Title: PP_3598 (gamma-glutamyl-gamma-aminobutyrate hydrolase) in Pseudomonas putida

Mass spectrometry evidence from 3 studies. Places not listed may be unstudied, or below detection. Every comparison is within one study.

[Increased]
* L-malate added to D-alanine vs D-alanine alone [engineered Pseudomonas putida KT2440 strain grown in M9 minimal medium]: 1.7-fold (n=3)
* 24 h vs 8 h in tubes [Pseudomonas putida KT2440 engineered strain 2595]: 3.8-fold (n=3)

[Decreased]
* 24 h vs 8 h in deepwell plates [Pseudomonas putida KT2440 engineered strain 2595]: 4.3-fold (n=3)
* 48 h vs 8 h in deepwell plates [Pseudomonas putida KT2440 engineered strain 2595]: quantified only in deepwell 8 h (n=3)
* 48 h vs 8 h in tubes [Pseudomonas putida KT2440 engineered strain 2595]: quantified only in tube 8 h (n=3)
* 50 uM PQQ vs DMSO, start-phase culture [Pseudomonas putida KT2440 cells]: 2-fold (n=4)